Bordetella pertussis BP3582 Ferredoxin [Q7VTF8]

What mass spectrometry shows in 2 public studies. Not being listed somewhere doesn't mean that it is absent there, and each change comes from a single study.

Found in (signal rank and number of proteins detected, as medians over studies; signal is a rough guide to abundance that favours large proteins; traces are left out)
cultured cells  #740 of 2300 (1 study)

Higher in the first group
50 mM MgSO4 modulating conditions vs non-modulating conditions, in wild type — Bordetella pertussis Tohama I cells grown in Stainer-Scholte medium — 1.6x (n=5)

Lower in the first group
iron-depleted vs iron-replete medium, wild type — Bordetella pertussis Tohama I cultured in Steiner-Scholte medium — quantified only in WT iron-replete (n=4)
iron-depleted vs iron-replete medium, hfq mutant — Bordetella pertussis Tohama I cultured in Steiner-Scholte medium — quantified only in hfq mutant iron-replete (n=4)